== prs – Ribose-phosphate pyrophosphokinase, Mycobacterium tuberculosis ==

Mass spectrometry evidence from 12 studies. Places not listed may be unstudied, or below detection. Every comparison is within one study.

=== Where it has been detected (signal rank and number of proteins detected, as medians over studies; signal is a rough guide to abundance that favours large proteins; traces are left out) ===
  cultured cells | rank 200 of 2000 (11 studies, middle half 130 to 230)

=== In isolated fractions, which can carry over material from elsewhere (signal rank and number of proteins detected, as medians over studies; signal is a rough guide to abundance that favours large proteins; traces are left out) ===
  cultured cells, culture medium | rank 120 of 760 (2 studies, 85 to 150)

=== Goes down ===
  cell lysate of Mycobacterium tuberculosis clinical isolate S169 cultures; acid stress pH 4.5 vs pH 6.5: 1.6-fold (n=3)
  culture filtrate of Mycobacterium tuberculosis clinical isolate S169 cultures; acid stress pH 4.5 vs pH 6.5: 4.8-fold (n=3)